# CMAS N-acylneuraminate cytidylyltransferase, Bos taurus

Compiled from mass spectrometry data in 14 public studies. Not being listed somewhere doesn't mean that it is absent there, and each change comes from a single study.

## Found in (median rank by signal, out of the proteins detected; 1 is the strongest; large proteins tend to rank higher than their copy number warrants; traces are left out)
submandibular gland [no. 210 of 3100 (1 study)]
anterior pituitary [no. 420 of 3800 (1 study)]
peripheral blood lymphocytes [no. 440 of 1900 (1 study)]
testis [no. 720 of 4400 (1 study)]
arcuate nucleus [no. 1000 of 4300 (1 study)]
kidney [no. 1300 of 5200 (1 study)]
myoblasts [no. 1400 of 4800 (1 study)]
vitreous humor [no. 730 of 1200 (1 study)]
sperm [no. 1100 of 2500 (1 study)]
granulosa cells [no. 1600 of 4100 (1 study)]
soft palate epithelial cells (Bos taurus with Foot-and-mouth disease virus) [no. 1300 of 2400 (1 study)]
MDBK cells [no. 1600 of 3100 (1 study)]
MDBK cells (Bos taurus with Caprine alphaherpesvirus 1) [no. 1600 of 3100 (1 study)]
cumulus cells [no. 1300 of 2100 (1 study)]

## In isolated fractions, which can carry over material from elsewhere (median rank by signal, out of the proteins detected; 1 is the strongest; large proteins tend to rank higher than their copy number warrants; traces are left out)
vitreous humor, extracellular vesicles [no. 170 of 970 (1 study)]

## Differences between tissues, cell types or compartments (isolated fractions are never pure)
Bos taurus decellularized extracellular matrix; ovarian cortex vs ovarian medulla: 1.9× higher (n=10)